Title: PDE4DIP (Myomegalin), Homo sapiens (entries 1 to 204 of 408)

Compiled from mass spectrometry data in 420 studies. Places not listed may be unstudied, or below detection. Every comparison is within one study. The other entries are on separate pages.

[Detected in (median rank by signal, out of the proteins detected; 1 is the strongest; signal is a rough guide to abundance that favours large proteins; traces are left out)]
  soleus muscle: rank 460 of 5800 (1 study)
  MD55A3 cells: rank 720 of 7700 (1 study)
  blood: rank 360 of 950 (1 study)
  kidney tubules: rank 930 of 5000 (1 study)
  carotid atherosclerotic plaque: rank 900 of 4400 (1 study)
  HFFF-TERT fibroblasts (Homo sapiens with human cytomegalovirus): rank 1100 of 5800 (1 study)
  foreskin fibroblasts: rank 1200 of 7200 (1 study)
  MCF7 and T47D cells: rank 1500 of 7400 (1 study)
  RERF-LC-KJ cells: rank 1000 of 3300 (1 study)
  SW1463 cells: rank 1700 of 8600 (1 study)
  OCI-Ly1 cells: rank 1700 of 7900 (1 study)
  pancreatic neuroendocrine neoplasm: rank 1600 of 7000 (1 study)
  iPSC-derived neural cells: rank 1800 of 8300 (1 study)
  cortical plate: rank 990 of 2600 (1 study)
  bone marrow mesenchymal stem cells: rank 1700 of 7100 (1 study)
  MOLT-4 cells: rank 1600 of 6100 (1 study)
  skeletal muscle fibers: rank 1000 of 2400 (1 study)
  Hs 578T cells: rank 1500 of 5500 (1 study)
  cultured breast cell line: rank 1700 of 6900 (1 study)
  osteoblasts: rank 1800 of 7100 (1 study)
  iPSC-derived neuronal cells: rank 1900 of 7600 (1 study)
  BT40 cells: rank 1500 of 4600 (1 study)
  skeletal muscle: rank 1600 of 4900 (2 studies, 150 to 3000)
  ARPE-19 cells: rank 2100 of 8300 (1 study)
  iPSC-derived cortical neurons: rank 1600 of 4600 (1 study)
  oral squamous cell carcinoma tissue: rank 980 of 1700 (1 study)
  placental villi (Homo sapiens with Zika virus): rank 1400 of 3200 (1 study)
  thyroid: rank 1100 of 1900 (1 study)
  mesangial cells: rank 2000 of 6800 (1 study)
  honeycomb cyst airway: rank 1500 of 3500 (1 study)
  heart left ventricle: rank 1800 of 5300 (2 studies, 410 to 3200)
  JJN-3 cells: rank 2300 of 8400 (1 study)
  HFFF2 cells: rank 2000 of 6700 (1 study)
  TT cells: rank 2200 of 8100 (1 study)
  osteosarcoma cells: rank 2100 of 7100 (1 study)
  DKFZ-BT66 cells: rank 1900 of 5700 (1 study)
  NCI-H929 cells: rank 2400 of 8500 (1 study)
  LM2 cells: rank 2200 of 7400 (1 study)
  ventricular zone: rank 1300 of 2600 (1 study)
  MRC-5 cells (Homo sapiens with Simian adenovirus Y25 with Severe acute respiratory syndrome coronavirus 2): rank 2000 of 5900 (1 study)
  placental villi: rank 1500 of 3200 (1 study)
  mammary xenograft tumor (Homo sapiens with Mus musculus): rank 2400 of 8100 (1 study)
  MRC-5 cells: rank 2000 of 5900 (1 study)
  patient-derived tumoroids: rank 2200 of 6600 (1 study)
  bronchoalveolar lavage fluid: rank 1800 of 4600 (1 study)
  colon goblet cells: rank 2200 of 6800 (1 study)
  hTERT RPE-1 cells: rank 2300 of 7100 (3 studies, 1400 to 2300)
  SK-MEL-28 cells: rank 2800 of 11000 (1 study)
  NCI-H1568 cells: rank 2300 of 7200 (1 study)
  HFFF-TERT fibroblasts (Homo sapiens with Human betaherpesvirus 5): rank 2300 of 7000 (2 studies, 1800 to 2700)
  prostate cancer organoids: rank 2300 of 7100 (1 study)
  high-grade glioma: rank 1900 of 4600 (1 study)
  kidney tubulointerstitium: rank 2300 of 6800 (1 study)
  brainstem organoids: rank 1500 of 3000 (1 study)
  kidney tubular epithelial cells: rank 2700 of 9200 (1 study)
  coronary artery smooth muscle cells: rank 1800 of 3800 (1 study)
  DKFZ-BT40 cells: rank 2100 of 5600 (1 study)
  luminal progenitor cells: rank 2200 of 5800 (1 study)
  KBM-7 cells: rank 2500 of 7500 (1 study)
  TIG-3 cells: rank 2400 of 6700 (1 study)
  HaCaT cells (Homo sapiens with Human alphaherpesvirus 1): rank 2400 of 6600 (1 study)
  retinal pigment epithelium: rank 2500 of 7100 (1 study)
  brain organoids (Homo sapiens with Oropouche virus): rank 2200 of 5200 (1 study)
  dental pulp stem cells: rank 2000 of 4400 (1 study)
  lung tumor: rank 2500 of 6800 (2 studies, 890 to 4100)
  mesenchymal stem cells: rank 2500 of 6900 (2 studies, 1500 to 3500)
  HFFF2 cells (Homo sapiens with Human betaherpesvirus 5): rank 2500 of 6800 (1 study)
  HAP1 cells: rank 2600 of 7400 (4 studies, 2400 to 4800)
  fibroblasts (Homo sapiens with human cytomegalovirus): rank 2500 of 6600 (1 study)
  giant cell tumor of bone cells: rank 2600 of 7000 (1 study)
  MEL202 R625G-DEG cells: rank 2800 of 7900 (1 study)
  ovarian tumor: rank 2800 of 8100 (2 studies, 2300 to 3400)
  colon cancer cells: rank 2500 of 6100 (1 study)
  synovial membrane: rank 2600 of 7000 (1 study)
  BT-474 cells: rank 2500 of 6100 (3 studies, 2300 to 4400)
  SCC13 cells: rank 2100 of 4400 (1 study)
  THP-1 macrophages: rank 2200 of 4900 (3 studies, 330 to 3900)
  small airway: rank 1600 of 2600 (1 study)
  fibroblasts (Homo sapiens with Murine respirovirus): rank 2700 of 7300 (1 study)
  1321N1 cells: rank 3400 of 11000 (1 study)
  low-density neutrophils: rank 1900 of 3200 (1 study)
  metastatic pancreatic ductal adenocarcinoma tumor: rank 2700 of 7000 (1 study)
  myoblasts: rank 1900 of 3400 (1 study)
  BT-549 cells: rank 2700 of 7000 (3 studies, 2400 to 4500)
  HCCLM3 cells: rank 2500 of 5800 (1 study)
  pericytes (Homo sapiens with Severe acute respiratory syndrome coronavirus 2): rank 2700 of 6500 (1 study)
  MelJuso cells: rank 2000 of 3400 (1 study)
  MDA-MB-468 cells: rank 3500 of 11000 (1 study)
  induced neurons: rank 3000 of 7600 (3 studies, 1800 to 3000)
  pericytes (Homo sapiens with Human immunodeficiency virus 1 with Severe acute respiratory syndrome coronavirus 2): rank 2700 of 6500 (1 study)
  colon submucosa/wall: rank 1900 of 3000 (1 study)
  Flp-In T-REx 293 cells: rank 3200 of 8300 (1 study)
  Ewing sarcoma cells: rank 3000 of 7300 (1 study)
  choroid plexus organoids: rank 2800 of 6300 (1 study)
  A-498 cells: rank 3000 of 7400 (1 study)
  RKO cells: rank 2700 of 5600 (2 studies, 1000 to 4300)
  bone marrow plasma cells: rank 2500 of 4900 (2 studies, 2400 to 2600)
  skin fibroblasts: rank 2300 of 4100 (1 study)
  VCaP cells: rank 2900 of 6300 (2 studies)
  colorectal tumor: rank 3300 of 8000 (2 studies, 1600 to 4900)
  PSN1 cells: rank 3400 of 8900 (1 study)
  iPSC-derived dopaminergic neurons: rank 3400 of 8800 (1 study)
  LS1034 cells: rank 3300 of 7900 (1 study)
  fibroblasts: rank 3100 of 7000 (2 studies, 2700 to 3500)
  PNT1A cells: rank 2700 of 5300 (1 study)
  ileum: rank 2200 of 3500 (1 study)
  platelets: rank 2100 of 3100 (1 study)
  cervical squamous cell carcinoma cells: rank 3000 of 6300 (1 study)
  olfactory neuroepithelial cells: rank 2000 of 2900 (1 study)
  breast tumor: rank 2800 of 5800 (2 studies, 1200 to 4500)
  NCI-H292 cells: rank 2900 of 6000 (1 study)
  SaOS-2 cells: rank 2800 of 5400 (2 studies, 2400 to 3100)
  embryoid bodies: rank 3200 of 7200 (1 study)
  pancreatic tumor: rank 3400 of 8200 (2 studies, 2400 to 4400)
  U251 cells: rank 2800 of 5400 (1 study)
  NT2-D1 cells: rank 2600 of 4800 (1 study)
  liver spheroids: rank 2900 of 5900 (1 study)
  tumor-associated macrophages: rank 2600 of 4700 (2 studies, 1200 to 3900)
  LS180 cells: rank 4000 of 11000 (1 study)
  pancreatic islets: rank 3200 of 6900 (1 study)
  pleura: rank 2800 of 5500 (1 study)
  pericytes: rank 3100 of 6500 (1 study)
  craniopharyngioma: rank 2800 of 5300 (1 study)
  DLD-1 cells: rank 3700 of 8900 (3 studies, 3200 to 4600)
  meibomian gland carcinoma cells: rank 2400 of 3800 (1 study)
  thyroid gland: rank 2500 of 4000 (1 study)
  SK-MEL-239 cells: rank 2700 of 4700 (1 study)
  cerebral organoids: rank 3300 of 6800 (5 studies, 1000 to 4600)
  cortical organoids: rank 3100 of 6100 (1 study)
  iPSC-derived astrocytes (Homo sapiens with JC polyomavirus): rank 3500 of 7600 (1 study)
  BeWo b30 cells: rank 2300 of 3300 (1 study)
  oral squamous cell carcinoma: rank 2700 of 4600 (1 study)
  pancreas: rank 3200 of 6200 (3 studies, 3100 to 4000)
  Calu-3 cells: rank 3500 of 7400 (2 studies, 2200 to 4800)
  AsPC-1 cells: rank 3300 of 6700 (1 study)
  kidney cortex: rank 3200 of 6200 (1 study)
  NB1 cells: rank 3700 of 8300 (2 studies, 2500 to 5000)
  LNCaP AI cells: rank 3300 of 6700 (1 study)
  THP-1 cells: rank 3100 of 5900 (3 studies, 1700 to 4300)
  K029A cells: rank 3300 of 6600 (1 study)
  prostate cancer cells: rank 3800 of 8400 (2 studies, 1600 to 5900)
  glioblastoma cells: rank 3800 of 8700 (2 studies, 3400 to 4200)
  U937 cells: rank 3500 of 7300 (1 study)
  adrenal gland: rank 3500 of 6900 (2 studies, 2000 to 4900)
  BT-20 cells: rank 3800 of 8100 (1 study)
  MDA-MB-231 cells: rank 3500 of 6800 (10 studies, middle half 2400 to 4100)
  RCC4 cells: rank 3300 of 6300 (1 study)
  Jurkat cells: rank 3600 of 7500 (7 studies, 870 to 5300)
  22Rv1 cells: rank 3000 of 5200 (3 studies, 1400 to 3500)
  RC-K8 cells: rank 3700 of 7800 (1 study)
  SU.86.86 cells: rank 3800 of 7900 (1 study)
  HCT116 cells: rank 3500 of 6700 (7 studies, 1200 to 4300)
  MNT-1 cells: rank 3300 of 5800 (2 studies, 1700 to 4800)
  HEK293 cells: rank 3600 of 7200 (17 studies, middle half 2800 to 4400)
  kidney: rank 3400 of 6400 (1 study)
  hepatic stellate cells: rank 3400 of 6400 (1 study)
  heart: rank 2800 of 4200 (1 study)
  Caco-2 cells: rank 3300 of 6000 (4 studies, 2300 to 4400)
  colon mucosa: rank 3000 of 4900 (1 study)
  lung: rank 4300 of 9800 (2 studies, 3800 to 4700)
  GSC456 glioblastoma stem cells: rank 3600 of 7000 (1 study)
  GP2d cells: rank 3600 of 6700 (1 study)
  MCF-7 cells: rank 3500 of 6500 (16 studies, middle half 2900 to 4000)
  prefrontal cortex: rank 4000 of 8500 (1 study)
  germinal vesicle oocytes: rank 3400 of 6000 (1 study)
  myocardium: rank 3400 of 6000 (1 study)
  Panc 10.05 cells: rank 3200 of 5500 (1 study)
  SH-SY5Y cells: rank 4000 of 8600 (8 studies, middle half 2900 to 4800)
  OVCAR-8 cells: rank 3400 of 6000 (1 study)
  iPSC-derived neurons: rank 3700 of 6900 (3 studies, 2300 to 4700)
  NCI-H2030 cells: rank 3600 of 6500 (2 studies, 1600 to 5500)
  embryonic stem cells: rank 4300 of 9300 (2 studies, 4200 to 4400)
  T47D cells: rank 3400 of 5800 (2 studies, 2600 to 4200)
  LM3 cells: rank 3200 of 5300 (1 study)
  MM.1S cells: rank 3700 of 7000 (3 studies, 1400 to 4300)
  valve interstitial cells: rank 3900 of 7600 (1 study)
  Huh7 cells: rank 3900 of 7600 (5 studies, 440 to 5900)
  synovial fibroblasts: rank 3500 of 6000 (1 study)
  exocrine pancreas: rank 3700 of 6700 (1 study)
  A375 cells: rank 3500 of 6200 (6 studies, 1200 to 5000)
  transplanted colon organoids: rank 3100 of 4700 (1 study)
  monocyte-derived macrophages: rank 3400 of 5700 (5 studies, 2100 to 3900)
  DAOY cells: rank 3800 of 7000 (1 study)
  liver: rank 3500 of 6000 (3 studies, 2100 to 4000)
  iPSC-derived retinal pigment epithelium: rank 3900 of 7600 (1 study)
  substantia nigra: rank 3300 of 5200 (1 study)
  HEK293T cells: rank 3900 of 7200 (15 studies, middle half 2600 to 4800)
  HT-29 cells: rank 4200 of 8300 (2 studies, 3600 to 4700)
  IMR-90 cells: rank 4000 of 7500 (1 study)
  SW1990 cells: rank 3800 of 7000 (1 study)
  BJ-5ta cells: rank 3700 of 6400 (1 study)
  HMC3 cells: rank 4100 of 8100 (2 studies, 4000 to 4200)
  bone marrow mesenchymal stromal cells: rank 3500 of 5800 (1 study)
  cardiac organoids: rank 3700 of 6600 (1 study)
  K562 cells: rank 3900 of 7000 (6 studies, 1800 to 4400)
  1BR3-hTERT cells: rank 4000 of 7400 (1 study)
  Huh7 cells (Homo sapiens with MERS coronavirus): rank 3900 of 6900 (1 study)
  peripheral blood leukemia cells: rank 3500 of 5700 (2 studies, 3500 to 3600)
  T24 cells: rank 4100 of 7700 (2 studies, 3300 to 5000)
  aortic smooth muscle cells: rank 3400 of 5300 (1 study)
  induced pluripotent stem cells: rank 4200 of 7800 (8 studies, middle half 3600 to 4600)
  HUVEC: rank 3900 of 6800 (2 studies, 2800 to 4900)
  U-87 MG cells: rank 4200 of 7900 (2 studies, 4100 to 4300)
  KM12 cells: rank 3900 of 6700 (1 study)